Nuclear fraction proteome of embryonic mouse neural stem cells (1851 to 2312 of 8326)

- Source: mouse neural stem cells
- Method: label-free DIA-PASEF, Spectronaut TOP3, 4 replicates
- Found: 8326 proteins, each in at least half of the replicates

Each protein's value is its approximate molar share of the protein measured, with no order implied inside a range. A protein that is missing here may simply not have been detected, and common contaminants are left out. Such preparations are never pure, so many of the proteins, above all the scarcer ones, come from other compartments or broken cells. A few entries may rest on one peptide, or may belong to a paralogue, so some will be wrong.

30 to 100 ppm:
Gene,Known location
Abi1,cytoplasm and nucleus
Acadm,mitochondrion
Acbd3,Golgi and mitochondrion
Acsf2,mitochondrion
Acsl3,mitochondrion and peroxisome
Acss1,mitochondrion
Add2,cytoplasm and cytoskeleton
Adrm1,cytoplasm and nucleus
Agk,mitochondrion
Ahsa1,cytoplasm and cytosol
Aimp1,nucleus and cytoplasm
Ak3,mitochondrion
Aldh5a1,mitochondrion
Alg2,endoplasmic reticulum
Amer2,cell membrane
Anapc10,
Ankle2,endoplasmic reticulum
Ap1b1,cytoplasmic vesicle and clathrin-coated vesicle membrane
Apoe,secreted and extracellular space
Arf6,cytoplasm and cytosol
Arhgap21,Golgi and cell junction
Arhgap35,cytoplasm and cytoskeleton
Arhgdia,cytoplasm
Arhgef2,cytoplasm and cytoskeleton
Arl6ip1,endomembrane system and endoplasmic reticulum
Arl6ip6,nucleus
Arl8b,late endosome membrane and lysosome
Arpc1b,cytoplasm and cytoskeleton
Arpc2,cytoplasm and cytoskeleton
Arrb2,cytoplasm and nucleus
Atat1,cytoplasm and membrane
Atp2b1,cell membrane and basolateral cell membrane
Aurkb,nucleus and chromosome
Baiap2,cytoplasm and membrane
Banp,nucleus and cytoplasm
Bax,mitochondrion and cytoplasm
Bcap29,endoplasmic reticulum
Bend5,
Brms1l,nucleus
Bud23,nucleus and nucleoplasm
Cacna1e,membrane
Cad,cytoplasm and nucleus
Camk2g,sarcoplasmic reticulum membrane
Cask,nucleus and cytoplasm
Cbx8,nucleus and chromosome
Cc2d2a,cytoplasm and cytoskeleton
Ccdc167,membrane
Ccdc93,early endosome
Ccna2,nucleus and cytoplasm
Cd99,membrane
Cdc20,cytoplasm and cytoskeleton
Cdc37,cytoplasm
Cdc42bpb,cytoplasm and cell membrane
Cdc42ep4,endomembrane system and cytoplasm
Cdk12,nucleus
Cdkal1,endoplasmic reticulum
Cdon,cell membrane
Celsr1,cell membrane
Cenpq,nucleus and chromosome
Cep131,cytoplasm and cytoskeleton
Cep41,cytoplasm and cytoskeleton
Cept1,endoplasmic reticulum and nucleus
Cetn3,cytoplasm and cytoskeleton
Cfap20,nucleus and cytoplasm
Cfl2,nucleus and cytoplasm
Cgn,cell junction and tight junction
Chd1l,nucleus and chromosome
Chd5,nucleus and chromosome
Chmp1a,cytoplasm and endosome membrane
Cisd1,mitochondrion
Cisd3,mitochondrion
Ckap2,cytoplasm and cytoskeleton
Clasp2,cytoplasm and cytoskeleton
Clic1,nucleus and cytoplasm
Cnih4,membrane and endoplasmic reticulum
Cnot3,nucleus and cytoplasm
Cnot9,nucleus and cytoplasm
Cntn2,cell membrane
Coil,nucleus and cajal body
Copb2,cytoplasm and cytosol
Cops7a,cytoplasm and nucleus
Coro2b,cytoplasm and cytoskeleton
Cpox,mitochondrion
Crebbp,cytoplasm and nucleus
Cthrc1,secreted and extracellular space
Cul2,nucleus
Cul5,nucleus
Cxxc1,nucleus
Cxxc5,nucleus and cytoplasm
Dbt,mitochondrion
Dcun1d5,nucleus and cytoplasm
Ddah2,cytoplasm and mitochondrion
Ddrgk1,endoplasmic reticulum
Ddx24,cytoplasm and nucleus
Ddx52,nucleus and nucleolus
Ddx54,nucleus and nucleolus
Deaf1,nucleus and cytoplasm
Dhfr,mitochondrion and cytoplasm
Dhrs7b,endoplasmic reticulum
Dhx29,cytoplasm
Dhx33,nucleus and nucleolus
Dnajc2,nucleus and cytoplasm
Dnm1l,cytoplasm and cytosol
Dock7,cell projection and axon
Dpf1,cytoplasm and nucleus
Dpysl4,cytoplasm
Dsn1,nucleus and chromosome
Dtl,nucleus and cytoplasm
Dusp3,nucleus and cytoplasm
Dynlrb1,cytoplasm and cytoskeleton
Dynlt1,Golgi and cytoplasm
Ebna1bp2,nucleus and nucleolus
Ehd1,recycling endosome membrane and early endosome membrane
Elf2,nucleus
Ell,nucleus and cajal body
Elp2,cytoplasm and nucleus
Emc6,endoplasmic reticulum
Emx2,nucleus and cell projection
Enah,cytoplasm and cytoskeleton
Epdr1,lysosome and secreted
Ephb2,cell membrane and cell projection
Eprs1,cytoplasm and cytosol
Eral1,mitochondrion
Erbin,cell junction and hemidesmosome
Ergic3,endoplasmic reticulum and Golgi
Exoc4,midbody and midbody ring
Fan1,nucleus
Fkbp2,endoplasmic reticulum
Fkbp9,endoplasmic reticulum
Foxk1,nucleus and cytoplasm
Foxp1,nucleus
Fxr2,cytoplasm and cytoplasmic ribonucleoprotein granule
Fxyd6,cell membrane
G3bp2,cytoplasm and stress granule
Gabpb1,nucleus
Galnt1,Golgi and secreted
Gars1,cytoplasm and mitochondrion
Gmeb1,nucleus and cytoplasm
Gmeb2,nucleus and cytoplasm
Gna13,membrane and melanosome
Gng10,cell membrane
Gorasp2,Golgi and endoplasmic reticulum
Gpc2,cell membrane and secreted
Grm1,cell membrane and postsynaptic cell membrane
Gtf2e1,nucleus
Gtf2f2,nucleus
H2ac15,nucleus and chromosome
H3c1,nucleus and chromosome
Hadh,mitochondrion and nucleus
Hint2,mitochondrion
Hist1h2af,nucleus and chromosome
Hk2,mitochondrion and cytoplasm
Hm13,endoplasmic reticulum and membrane
Hmgcr,endoplasmic reticulum and peroxisome
Hs2st1,Golgi
Hsd17b8,mitochondrion
Hspa13,microsome and endoplasmic reticulum
Hycc1,cytoplasm and cytosol
Iars2,mitochondrion
Ice2,nucleus
Ide,cytoplasm and cytosol
Idh3g,mitochondrion
Ier3ip1,endoplasmic reticulum
Igf1r,cell membrane
Igsf8,cell membrane
Ilk,cell junction and focal adhesion
Ing3,nucleus
Ipo4,cytoplasm and nucleus
Itga5,cell membrane and cell junction
Jagn1,endoplasmic reticulum
Kat5,nucleus and chromosome
Kdm1b,nucleus and chromosome
Kdm2b,nucleus and nucleolus
Kdm5a,nucleus and nucleolus
Khdc4,nucleus and cytoplasm
Khdrbs2,nucleus
Kif20b,nucleus and cytoplasm
Kif23,nucleus and cytoplasm
Klc2,cytoplasm and cytoskeleton
Klhl9,
Knop1,nucleus and nucleolus
Kpna1,cytoplasm and nucleus
Lamb1,secreted and extracellular space
Lamp1,lysosome and endosome membrane
Lars1,cytoplasm
Lemd2,nucleus and cytoplasm
Lemd3,nucleus
Limd2,cytoplasm and nucleus
Lims1,cell junction and focal adhesion
Lin7c,cell membrane and basolateral cell membrane
Lrch2,
Lrrc41,
Lrrn1,membrane
Luc7l,
Mafg,nucleus
Maged1,nucleus and cytoplasm
Magi2,cytoplasm and late endosome
Map1a,cytoplasm and cytoskeleton
Map1lc3b,cytoplasmic vesicle and autophagosome membrane
Map4k4,cytoplasm
Maz,nucleus
Mcts1,cytoplasm
Med10,nucleus
Med12,nucleus
Med13,nucleus
Med19,nucleus
Med21,nucleus
Med22,nucleus
Med27,nucleus
Metap1,cytoplasm
Mettl3,nucleus and cytoplasm
Mis12,chromosome and centromere
Mmgt1,endoplasmic reticulum and Golgi
Mms22l,nucleus and chromosome
Mmtag2,
Morc3,nucleus and nucleoplasm
Mphosph8,nucleus and chromosome
Mpst,cytoplasm and mitochondrion
Mrgbp,nucleus
Mrpl11,mitochondrion
Mrpl18,mitochondrion
Mrpl19,mitochondrion
Mrpl28,mitochondrion
Mrpl39,mitochondrion
Mrpl4,mitochondrion
Mrpl43,mitochondrion
Mrps23,mitochondrion
Mrps27,cytoplasm and mitochondrion
Mrps6,mitochondrion
Msl1,nucleus and nucleoplasm
Msl2,nucleus and chromosome
Msmo1,endoplasmic reticulum
Mtch1,mitochondrion
Mtcl2,secreted and cytoplasm
Mtco1,mitochondrion
Myl6,
Myt1,nucleus
Naa15,cytoplasm and nucleus
Naa25,cytoplasm
Naa50,cytoplasm and nucleus
Nap1l4,nucleus and cytoplasm
Ncapd3,nucleus
Ncor1,nucleus
Ncor2,nucleus
Ndc80,nucleus and chromosome
Ndufa2,mitochondrion
Ndufa6,mitochondrion
Ndufab1,mitochondrion
Ndufb4,mitochondrion
Ndufb8,mitochondrion
Ndufs4,mitochondrion
Nelfb,nucleus
Nelfcd,nucleus
Neurod2,nucleus
Nfasc,cell membrane
Nme1,cytoplasm and nucleus
Nol8,nucleus and nucleolus
Nop14,nucleus and nucleolus
Nop16,nucleus and nucleolus
Nosip,cytoplasm and nucleus
Nr2c2,nucleus
Nsd1,nucleus and chromosome
Nsmce1,nucleus and chromosome
Obsl1,cytoplasm and perinuclear region
Ociad1,endosome
Orc2,nucleus
Orc3,nucleus and chromosome
Orc4,nucleus
Os9,endoplasmic reticulum
Pacsin2,cytoplasm and cytoskeleton
Pafah1b2,cytoplasm
Paip1,cytoplasm
Pak4,cytoplasm
Pals2,membrane
Pcbp3,cytoplasm
Pcyox1,lysosome
Pdcd10,cytoplasm and Golgi
Pex1,cytoplasm and cytosol
Pf4,secreted
Phf21a,nucleus
Phf21b,
Phf23,nucleus and cytoplasm
Phf5a,nucleus
Pias2,nucleus and pml body
Pimreg,nucleus and nucleolus
Pip4p2,late endosome membrane and lysosome
Plaat3,cell membrane and cytoplasm
Plce1,cytoplasm and cytosol
Pmm1,cytoplasm
Pmpcb,mitochondrion
Pno1,nucleus and nucleolus
Pnpt1,cytoplasm and mitochondrion
Pola2,nucleus
Polb,nucleus and cytoplasm
Poldip2,mitochondrion and nucleus
Pole4,nucleus
Polr1b,nucleus and nucleolus
Polr1e,nucleus and nucleolus
Ppic,cytoplasm
Ppip5k2,cytoplasm and cytosol
Ppp1r18,cytoplasm and cytoskeleton
Ppp1r9b,cytoplasm and cytoskeleton
Ppp2r1b,
Ppp2r5c,nucleus and chromosome
Prdm16,nucleus and cytoplasm
Prdx1,cytoplasm
Prdx6,cytoplasm and lysosome
Prmt5,cytoplasm and nucleus
Prom1,apical cell membrane and cell projection
Prpf18,nucleus
Prr12,nucleus and postsynaptic density
Prr14,chromosome and nucleus
Prr3,
Psma3,cytoplasm and nucleus
Psmb5,cytoplasm and nucleus
Psmc1,cytoplasm and nucleus
Psmc4,cytoplasm and nucleus
Psmd11,
Psmd13,
Psmd14,
Psmd4,
Psme3,nucleus and cytoplasm
Psrc1,cytoplasm and cytoskeleton
Ptcd3,mitochondrion
Ptgfrn,endoplasmic reticulum and Golgi
Ptpn1,endoplasmic reticulum
Pum1,cytoplasm and p-body
Q80X32,
Rab21,endoplasmic reticulum and Golgi
Rab27a,membrane and melanosome
Rab35,cell membrane and membrane
Rab6b,Golgi and endoplasmic reticulum
Rab8b,cell membrane and cytoplasmic vesicle
Racgap1,nucleus and cytoplasm
Ralb,cell membrane and midbody
Rbfox2,nucleus and cytoplasm
Reep3,endoplasmic reticulum
Reps1,membrane and clathrin-coated pit
Rer1,Golgi
Rest,nucleus and cytoplasm
Rhot1,mitochondrion
Rock1,cytoplasm and cytoskeleton
Rpap1,nucleus
Rpl29,cytoplasm
Rpl39,cytoplasm
Rpp40,nucleus and nucleolus
Rps27a,cytoplasm and nucleus
Rps28,cytoplasm and cytosol
Rrp15,
Rsu1,
Rtf1,nucleus and nucleoplasm
Rtn1,endoplasmic reticulum and Golgi
Rufy2,nucleus
Sap30bp,nucleus
Sbds,cytoplasm and nucleus
Scaf8,nucleus
Sccpdh,
Scp2,cytoplasm and peroxisome
Sdf2l1,endoplasmic reticulum
Sdhd,mitochondrion
Selenoi,endoplasmic reticulum
Selenon,endoplasmic reticulum
Septin5,cytoplasm and cytoskeleton
Septin6,cytoplasm and cytoskeleton
Serf2,
Setdb1,nucleus and chromosome
Sgta,cytoplasm and nucleus
Sh3gl1,cytoplasm and early endosome membrane
Sirpa,membrane
Sirt6,nucleus and chromosome
Slc12a7,cell membrane
Slc16a3,cell membrane and basolateral cell membrane
Slc25a10,mitochondrion
Slc25a13,mitochondrion
Slc25a17,cytoplasm and peroxisome
Slc39a10,cell membrane and apical cell membrane
Slu7,nucleus and cytoplasm
Smarca1,nucleus
Snap23,cell membrane and synapse
Snx27,early endosome membrane and cytoplasm
Sod2,mitochondrion
Sox1,nucleus
Sox6,nucleus and cytoplasm
Specc1l,cytoplasm and cytoskeleton
Srgap3,
Strn4,cytoplasm and membrane
Supt7l,nucleus
Suv39h1,nucleus and nucleoplasm
Synpo2l,cytoplasm and cytoskeleton
Syt11,cytoplasmic vesicle membrane and perikaryon
Tada1,nucleus
Taf1,nucleus
Taf6,nucleus
Taf6l,nucleus
Taf7,nucleus
Taf9,nucleus
Tagln2,
Tagln3,
Tanc1,postsynaptic density
Taok2,cytoplasmic vesicle membrane and cytoplasm
Tars1,cytoplasm
Tasor,nucleus and chromosome
Tbp,nucleus
Tcf20,nucleus
Tcf3,nucleus
Tcf4,nucleus
Tdp1,nucleus and cytoplasm
Tead1,nucleus
Terf2,nucleus and chromosome
Thyn1,nucleus
Tln2,cytoplasm and cell junction
Tm9sf3,membrane
Tmed2,cytoplasmic vesicle membrane and cytoplasmic vesicle
Tmed4,endoplasmic reticulum
Tmed5,endoplasmic reticulum and Golgi
Tmem109,nucleus and endoplasmic reticulum
Tmem123,membrane
Tmem33,endoplasmic reticulum and melanosome
Tmem43,endoplasmic reticulum and nucleus
Tmod3,cytoplasm and cytoskeleton
Tmtc3,membrane and endoplasmic reticulum
Tmx2,endoplasmic reticulum and mitochondrion
Tomm34,cytoplasm and mitochondrion
Topbp1,nucleus and chromosome
Ttf2,cytoplasm and nucleus
Ttyh3,cell membrane
Tuba1c,cytoplasm and cytoskeleton
Tubb2a,cytoplasm and cytoskeleton
Tubb3,cytoplasm and cytoskeleton
Tubgcp2,cytoplasm and cytoskeleton
Twf1,cytoplasm and cytoskeleton
Uap1,cytoplasm and cytosol
Uba1y,
Ubap2,nucleus and chromosome
Ube2a,late endosome and lysosome
Ube2d2,
Ube2n,nucleus and cytoplasm
Ubqln1,nucleus and cytoplasm
Ubqln2,cytoplasm and nucleus
Ubqln4,nucleus and cytoplasm
Ufl1,endoplasmic reticulum and cytoplasm
Usp1,nucleus
Vamp3,early endosome membrane and recycling endosome membrane
Vcl,cell membrane and cell junction
Vdac3,mitochondrion and membrane
Vkorc1l1,endoplasmic reticulum
Wac,nucleus
Wdr37,cytoplasm and nucleus
Wdr89,
Xrcc5,nucleus and nucleolus
Yars1,cytoplasm and nucleus
Yipf4,Golgi
Ythdc1,nucleus
Ythdf2,cytoplasm and cytosol
Zbtb18,nucleus
Zkscan3,nucleus and cytoplasm
Zmat2,nucleus
Zmynd11,nucleus and chromosome
Znf280c,nucleus
Znf516,nucleus
Znf652,nucleus
Zranb2,nucleus